Chlorocebus sabaeus Paternally expressed 10 (PEG10) [A0A0D9SCP1]

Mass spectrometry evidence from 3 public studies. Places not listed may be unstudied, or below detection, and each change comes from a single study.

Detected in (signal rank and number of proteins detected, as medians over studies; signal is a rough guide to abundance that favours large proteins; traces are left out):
• Vero E6 cells | rank 1100 of 5100 (2 studies, 580 to 1600)
• Vero E6 cells (Chlorocebus sabaeus with Severe acute respiratory syndrome coronavirus 2) | rank 1400 of 4400 (3 studies, 1100 to 2000)

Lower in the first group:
• SARS-CoV-2 infection (24 h) vs mock, in Vero E6 African green monkey kidney cells: 1.3× (n=3)